## RAB18 (Ras-related protein Rab-18), Homo sapiens [Q9NP72] (entries 1 to 269 of 1079)

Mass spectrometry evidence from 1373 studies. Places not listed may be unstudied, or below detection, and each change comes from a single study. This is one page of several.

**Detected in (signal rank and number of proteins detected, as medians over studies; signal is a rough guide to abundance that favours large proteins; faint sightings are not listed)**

tumor interstitial fluid  rank 110 of 2200 (1 study)
anterior lens capsule  rank 220 of 5500 (1 study)
stem cell-derived cardiomyocyte aggregates  rank 200 of 4000 (1 study)
MFM223 and MDA-MB-231 cells  rank 290 of 6900 (1 study)
iPSC-derived dopaminergic neurons  rank 400 of 8800 (1 study)
induced hepatocytes  rank 400 of 5900 (1 study)
valve interstitial cells  rank 470 of 7600 (1 study)
hepatic progenitor cells  rank 320 of 3400 (1 study)
brainstem  rank 350 of 4000 (1 study)
iPSC-derived midbrain dopaminergic neurons  rank 470 of 6800 (2 studies, 360 to 590)
hepatocyte-like cells  rank 350 of 3300 (1 study)
CaOV3 cells  rank 460 of 5000 (1 study)
differentiated neural progenitor cells  rank 500 of 5900 (1 study)
Flp-In T-REx 293 cells  rank 620 of 8300 (1 study)
cholangiocytes  rank 600 of 7500 (1 study)
BEAS-2B cells  rank 500 of 5100 (2 studies, 480 to 530)
macrophages  rank 440 of 3600 (2 studies, 420 to 450)
2-cell embryo  rank 570 of 6100 (1 study)
medulloblastoma tumor  rank 680 of 8300 (1 study)
neural stem cells  rank 680 of 8400 (2 studies, 550 to 820)
temporal cortex  rank 530 of 4800 (2 studies, 280 to 770)
IMR-90 cells  rank 660 of 7500 (1 study)
double-positive cells  rank 580 of 5800 (1 study)
jejunal enterocytes  rank 600 of 6200 (1 study)
N/TERT-1 keratinocytes  rank 640 of 6900 (1 study)
COR-L24 cells  rank 710 of 8500 (1 study)
gingival fibroblasts (Homo sapiens with Human alphaherpesvirus 1)  rank 560 of 5200 (1 study)
fibroblasts  rank 590 of 5700 (6 studies, 360 to 1700)
neurons  rank 590 of 5800 (1 study)
bile duct  rank 540 of 4600 (1 study)
telencephalic organoids  rank 620 of 5900 (1 study)
BT-20 cells  rank 640 of 6000 (2 studies, 520 to 750)
T47D cells  rank 540 of 4300 (8 studies, middle half 390 to 870)
hippocampal graft (Homo sapiens with Mus musculus)  rank 740 of 7600 (1 study)
JHOC-5 cells  rank 700 of 6900 (2 studies, 500 to 900)
CD4+ CAR-T cells  rank 620 of 5100 (1 study)
cultured adipocytes  rank 670 of 6000 (1 study)
differentiated neurons  rank 500 of 3200 (1 study)
skin organoid epidermis  rank 740 of 7100 (1 study)
neuroepithelial stem cells  rank 500 of 3200 (1 study)
germinal vesicle oocytes  rank 690 of 6000 (1 study)
dentate gyrus  rank 620 of 4900 (1 study)
substantia nigra  rank 510 of 3200 (4 studies, 330 to 820)
HEK293 Flp-In cells  rank 820 of 8400 (1 study)
PEO1 cells  rank 720 of 6300 (1 study)
Mast97 cells  rank 850 of 8700 (1 study)
monocyte-derived macrophages  rank 570 of 3900 (10 studies, middle half 470 to 770)
LGG275 astrocytoma cells  rank 670 of 5300 (1 study)
retinal pigment epithelium  rank 790 of 7100 (1 study)
breast milk  rank 200 of 460 (1 study)
A549-hACE2 cells (Homo sapiens with Severe acute respiratory syndrome coronavirus 2)  rank 790 of 6700 (1 study)
gingival epithelial cells  rank 330 of 1100 (1 study)
esophageal epithelium  rank 490 of 2500 (1 study)
medulloblastoma  rank 860 of 7700 (2 studies, 660 to 1100)
CD8+ CAR-T cells  rank 790 of 6400 (1 study)
NIH:OVCAR-3 cells  rank 700 of 4900 (1 study)
iPSC-derived endothelial cells  rank 820 of 6700 (1 study)
cortical plate  rank 510 of 2600 (1 study)
T-REx-293 cells  rank 850 of 7100 (2 studies, 690 to 1000)
osteoblasts  rank 860 of 7100 (1 study)
cancer-associated fibroblasts  rank 830 of 6700 (2 studies, 730 to 940)
dermal fibroblasts  rank 770 of 5700 (9 studies, middle half 690 to 1400)
MDA-MB-415 cells  rank 650 of 4000 (1 study)
adipocytes  rank 640 of 3700 (2 studies, 340 to 930)
MCF7-TR cells  rank 590 of 3100 (1 study)
mature monocyte-derived dendritic cells  rank 650 of 3800 (1 study)
leukemic stem/progenitor cells  rank 940 of 7800 (1 study)
A549-hACE2 cells  rank 880 of 6700 (1 study)
QBI-293 cells  rank 900 of 7000 (1 study)
MAST109 cells  rank 1000 of 8700 (1 study)
induced neurons  rank 830 of 5900 (5 studies, 550 to 2700)
adrenal gland  rank 860 of 6300 (3 studies, 480 to 2000)
OV231 cells  rank 920 of 7200 (1 study)
temporal lobe  rank 670 of 3800 (1 study)
granulosa cells  rank 690 of 4000 (4 studies, 330 to 820)
NCI-H660 cells  rank 1100 of 9500 (1 study)
hCMEC/D3 cells  rank 810 of 5500 (2 studies, 780 to 840)
U-87 MG cells  rank 790 of 5200 (4 studies, 400 to 1300)
iPSC-derived cortical neurons  rank 810 of 5500 (2 studies, 660 to 960)
stratum corneum  rank 660 of 3500 (1 study)
jejunal enteroids  rank 910 of 6700 (1 study)
blood neutrophils  rank 650 of 3500 (10 studies, middle half 520 to 780)
thoracic aorta  rank 920 of 6800 (1 study)
keratinocytes  rank 710 of 4100 (6 studies, 520 to 2000)
amniotic fluid cells  rank 580 of 2700 (1 study)
ventricular zone  rank 560 of 2600 (1 study)
mature monocyte-derived dendritic cells (Homo sapiens with human herpesvirus 2)  rank 690 of 3800 (1 study)
KURAMOCHI cells  rank 800 of 5100 (1 study)
blood  rank 660 of 3400 (1 study)
testis  rank 700 of 3900 (2 studies, 580 to 820)
jejunal mucosa  rank 910 of 6400 (1 study)
mature monocyte-derived dendritic cells (Homo sapiens with human herpesvirus 1)  rank 700 of 3800 (1 study)
HSMM-C3 cells  rank 730 of 4100 (1 study)
prostate cancer cells  rank 960 of 7100 (3 studies, 570 to 2000)
iPSC-derived midbrain progenitor cells  rank 940 of 6700 (1 study)
retina  rank 740 of 4100 (2 studies, 710 to 760)
NB1 cells  rank 1100 of 8300 (2 studies, 800 to 1300)
occipital cortex  rank 710 of 3800 (1 study)
OVCAR-3 cells  rank 990 of 7300 (3 studies, 700 to 1200)
A673 cells  rank 900 of 5900 (2 studies, 500 to 1300)
liver metastasis  rank 980 of 7000 (1 study)
spinal cord  rank 330 of 820 (1 study)
gingival crevicular fluid (Homo sapiens with microbial community)  rank 580 of 2500 (1 study)
HCC1937 cells  rank 750 of 4100 (1 study)
OVSAHO cells  rank 830 of 5000 (1 study)
exocrine pancreas  rank 900 of 5800 (2 studies, 750 to 1000)
skin tumor  rank 950 of 6500 (1 study)
Calu-3 cells  rank 1000 of 7400 (2 studies, 810 to 1200)
SGBS preadipocytes  rank 600 of 2600 (1 study)
iPSC-derived neuronal cells  rank 1000 of 7600 (1 study)
iPSC-derived astrocytes  rank 990 of 6800 (4 studies, 510 to 1700)
monocyte-derived mature dendritic cells  rank 750 of 3900 (1 study)
placenta barrier model  rank 1000 of 7000 (1 study)
pheochromocytoma cells  rank 730 of 3600 (1 study)
RH36 cells  rank 790 of 4300 (1 study)
intestinal organoid monolayers (Homo sapiens with microbial community)  rank 960 of 6300 (1 study)
BT12 cells  rank 590 of 2400 (1 study)
entorhinal cortex  rank 840 of 4800 (1 study)
proximal tubular epithelial cells  rank 970 of 6400 (1 study)
breast cell lines  rank 590 of 2300 (1 study)
BLM cells  rank 1100 of 7700 (1 study)
epidermal keratinocytes  rank 710 of 3400 (2 studies, 330 to 1100)
BJ-5ta cells  rank 980 of 6400 (1 study)
subplate  rank 350 of 830 (1 study)
kidney tubules  rank 870 of 5000 (1 study)
NT2-D1 cells  rank 860 of 4800 (1 study)
OPM-2 cells  rank 1100 of 8100 (1 study)
iPSC-derived macrophages  rank 840 of 4500 (4 studies, 640 to 1400)
BJ fibroblasts  rank 630 of 2500 (1 study)
peripheral blood mononuclear cells  rank 970 of 5900 (5 studies, 860 to 1800)
IGROV1 cells  rank 910 of 5200 (1 study)
neural progenitor cells  rank 1000 of 6500 (4 studies, 840 to 1400)
AC16 cells  rank 1000 of 6500 (2 studies, 630 to 1400)
fibroblasts (Homo sapiens with Human betaherpesvirus 5)  rank 1100 of 6900 (1 study)
cerebellum  rank 780 of 3700 (5 studies, 620 to 1200)
SaOS-2 cells  rank 1100 of 7000 (1 study)
ES-2 cells  rank 890 of 4800 (1 study)
hepatic stellate cells  rank 1000 of 6400 (1 study)
iPSC-derived neurons  rank 1100 of 6800 (6 studies, 580 to 1200)
rectal cancer  rank 820 of 4000 (1 study)
CD4+ T cells  rank 1100 of 7700 (2 studies, 550 to 1700)
perirhinal cortex  rank 910 of 4900 (1 study)
low-grade serous ovarian cancer cells  rank 760 of 3400 (1 study)
neutrophils  rank 720 of 3100 (4 studies, 390 to 790)
cerebral cortex  rank 890 of 4600 (6 studies, 510 to 1300)
cerebral organoids  rank 960 of 5400 (9 studies, middle half 720 to 1100)
A431 cells  rank 1000 of 6200 (4 studies, 700 to 1400)
limbal epithelial stem cells  rank 840 of 4100 (1 study)
SF188 cells  rank 690 of 2800 (1 study)
SNU-423 cells  rank 1100 of 6600 (1 study)
monocyte-derived mature dendritic cells (Homo sapiens with Human alphaherpesvirus 2)  rank 830 of 3900 (1 study)
tumor pericytes  rank 990 of 5600 (1 study)
white matter  rank 680 of 2600 (5 studies, 380 to 740)
parietal cortex  rank 810 of 3700 (1 study)
KCNR cells  rank 1200 of 8700 (1 study)
cerebellar white matter  rank 400 of 890 (1 study)
platelets  rank 790 of 3500 (5 studies, 620 to 1500)
HUVEC  rank 1100 of 6300 (6 studies, 890 to 1700)
primary hepatocytes  rank 960 of 4900 (3 studies, 890 to 1000)
LNCaP AI cells  rank 1100 of 6700 (1 study)
induced pluripotent stem cells  rank 1100 of 7000 (20 studies, middle half 940 to 1400)
bronchial epithelial cells  rank 830 of 3700 (3 studies, 320 to 1200)
H441 cells  rank 1200 of 7600 (3 studies, 840 to 1300)
cortical neurons  rank 640 of 2200 (1 study)
monocyte-derived mature dendritic cells (Homo sapiens with Human alphaherpesvirus 1)  rank 860 of 3900 (1 study)
KM12C cells  rank 1100 of 6800 (1 study)
MCF7 cells  rank 940 of 4600 (32 studies, middle half 670 to 1200)
colon goblet cells  rank 1100 of 6800 (1 study)
LNCaP cells  rank 1100 of 6000 (7 studies, 290 to 2200)
medulla oblongata  rank 750 of 2900 (1 study)
SEM cells  rank 1300 of 8100 (1 study)
microglia  rank 1200 of 7200 (1 study)
blood platelets  rank 710 of 2600 (4 studies, 540 to 990)
SNU-C5 cells (Homo sapiens with Escherichia coli)  rank 1300 of 9100 (1 study)
frontal cortex  rank 840 of 3500 (6 studies, 660 to 1100)
HMEC-1 cells  rank 820 of 3300 (1 study)
prostate cancer organoids  rank 1200 of 7100 (1 study)
SNU-C5 cells  rank 1300 of 8000 (1 study)
MCF7 and T47D cells  rank 1200 of 7400 (1 study)
striatum  rank 420 of 840 (1 study)
bone marrow mesenchymal stem cells  rank 910 of 4000 (3 studies, 810 to 1100)
A2780 cells  rank 1200 of 7300 (3 studies, 1000 to 2000)
SUM159PT cells  rank 1100 of 5600 (5 studies, 700 to 1800)
NT2 cells  rank 1100 of 6100 (2 studies, 1100 to 1200)
HGEK-16 gingival keratinocytes  rank 800 of 3100 (1 study)
pancreatic stellate cells  rank 940 of 4200 (1 study)
organotypic epidermis  rank 1200 of 6700 (1 study)
Flp-In 293 cells  rank 1300 of 7700 (1 study)
BT-474 cells  rank 1100 of 5800 (4 studies, 790 to 2200)
frontal lobe  rank 790 of 3000 (1 study)
teratoma  rank 850 of 3400 (1 study)
MV4-11 cells  rank 1200 of 6300 (6 studies, 470 to 1800)
RCC4 cells  rank 1200 of 6300 (1 study)
A549 cells (Homo sapiens with Influenza A virus)  rank 1200 of 7100 (4 studies, 280 to 1500)
coronary artery smooth muscle cells  rank 880 of 3600 (2 studies, 390 to 1400)
SNU-387 cells  rank 1200 of 6300 (2 studies, 590 to 1700)
NALM-6 cells  rank 1300 of 8100 (1 study)
bone marrow mesenchymal progenitor cells  rank 870 of 3500 (1 study)
pericytes  rank 1200 of 6500 (1 study)
HGEK-16 gingival keratinocytes (Homo sapiens with Aggregatibacter aphrophilus)  rank 850 of 3300 (1 study)
AML blasts  rank 1100 of 5800 (2 studies, 620 to 1600)
cardiac microtissue  rank 850 of 3300 (1 study)
CD8+ T cells  rank 800 of 2900 (1 study)
cultured breast cell line  rank 1200 of 6900 (1 study)
A549 cells (Homo sapiens with Human adenovirus C serotype 5)  rank 1100 of 5600 (1 study)
pancreatic cancer cells  rank 1200 of 6300 (3 studies, 1100 to 2100)
breast tumor  rank 910 of 3700 (8 studies, middle half 720 to 1000)
temporal artery  rank 970 of 4200 (1 study)
1411H cells  rank 690 of 2100 (1 study)
kidney tubular epithelial cells  rank 1400 of 9200 (1 study)
Ewing sarcoma cells  rank 1300 of 7300 (1 study)
medial ganglionic eminence  rank 420 of 760 (1 study)
HBLAK cells  rank 740 of 2400 (1 study)
HFFF-TERT fibroblasts (Homo sapiens with Vaccinia virus)  rank 1300 of 6900 (2 studies, 770 to 1800)
LM2 cells  rank 1300 of 7400 (1 study)
occipital artery  rank 990 of 4200 (1 study)
SQ20B cells  rank 870 of 3200 (1 study)
AGS cells  rank 1100 of 5300 (3 studies, 1100 to 1200)
olfactory bulb  rank 850 of 3000 (2 studies, 550 to 1100)
pluripotent stem cells  rank 1200 of 5600 (1 study)
Huh7 cells  rank 1300 of 7000 (12 studies, middle half 1000 to 1500)
brain organoids (Homo sapiens with Oropouche virus)  rank 1100 of 5200 (1 study)
hTERT-BJ-5ta fibroblasts  rank 740 of 2300 (1 study)
Tig120 fibroblasts  rank 910 of 3500 (1 study)
CHLA-266 cells  rank 810 of 2700 (1 study)
embryonic stem cells  rank 1300 of 7100 (6 studies, 720 to 2000)
iPSC-derived astrocytes (Homo sapiens with JC polyomavirus)  rank 1300 of 7600 (1 study)
subcutaneous adipose tissue  rank 860 of 3100 (4 studies, 700 to 1000)
T-ALL cells  rank 1100 of 4800 (2 studies, 490 to 1700)
NCI-H2030 cells  rank 1200 of 6500 (2 studies)
fibroblasts (Homo sapiens with human cytomegalovirus)  rank 1300 of 6600 (1 study)
infected red blood cells (Plasmodium falciparum with Homo sapiens)  rank 680 of 1900 (1 study)
sperm  rank 900 of 3300 (8 studies, middle half 740 to 1100)
HGEK-16 gingival keratinocytes (Homo sapiens with Aggregatibacter aphrophilus with Aggregatibacter actinomycetemcomitans)  rank 900 of 3300 (1 study)
DU145 cells  rank 1200 of 6200 (2 studies)
triple-negative breast cancer cells  rank 750 of 2300 (1 study)
HFFF2 cells (Homo sapiens with Human betaherpesvirus 5)  rank 1300 of 6800 (1 study)
monocytes  rank 840 of 2800 (3 studies, 750 to 1100)
glioblastoma cells  rank 1100 of 4800 (6 studies, 840 to 2500)
Huh1 cells  rank 1200 of 5900 (2 studies, 900 to 1500)
U2OS cells  rank 1100 of 4800 (20 studies, middle half 980 to 1600)
cultured cancer cells  rank 1400 of 8300 (1 study)
iris  rank 830 of 2800 (1 study)
maternal-fetal contact region  rank 550 of 1200 (1 study)
cervical squamous cell carcinoma cells  rank 1300 of 6300 (1 study)
KYSE-270 cells  rank 1400 of 8300 (1 study)
iPSC-derived microglia  rank 1100 of 4800 (4 studies, 870 to 2400)
SCC-25 cells  rank 900 of 3300 (1 study)
NUGC-4 cells  rank 770 of 2300 (1 study)
HGEK-16 gingival keratinocytes (Homo sapiens with Aggregatibacter actinomycetemcomitans)  rank 920 of 3300 (1 study)
CuFi-5 cells  rank 970 of 3700 (1 study)
iPSC-derived cardiomyocyte differentiation culture  rank 1100 of 4400 (1 study)
mobilized peripheral blood CD34+ cells  rank 1500 of 8300 (1 study)
ChiPS4 cells  rank 1000 of 3900 (1 study)
MCF10A cells  rank 1200 of 5600 (9 studies, middle half 1100 to 1700)
HFF-1 cells (Homo sapiens with Human betaherpesvirus 5)  rank 1100 of 5100 (1 study)
bronchial epithelial cells (Homo sapiens with Severe acute respiratory syndrome coronavirus 2)  rank 1200 of 5400 (1 study)
ovarian clear cell carcinoma cells  rank 1300 of 6100 (1 study)
liver spheroids  rank 980 of 3700 (2 studies, 730 to 1200)
HFE145 cells  rank 790 of 2400 (1 study)
lateral ganglionic eminence  rank 450 of 770 (1 study)
hTERT RPE-1 cells  rank 1400 of 7100 (3 studies, 1200 to 1500)
trophectoderm stem cells  rank 890 of 3000 (1 study)
SK-MEL-147 cells  rank 1400 of 8000 (1 study)
umbilical vein endothelial cells  rank 1200 of 5600 (4 studies, 930 to 1500)
breast  rank 1200 of 5900 (3 studies, 1100 to 1200)
MKN45 cells  rank 800 of 2400 (1 study)
MOLM-13 cells  rank 1400 of 7600 (2 studies, 900 to 1900)
intestinal epithelial cell monolayers  rank 1200 of 5500 (1 study)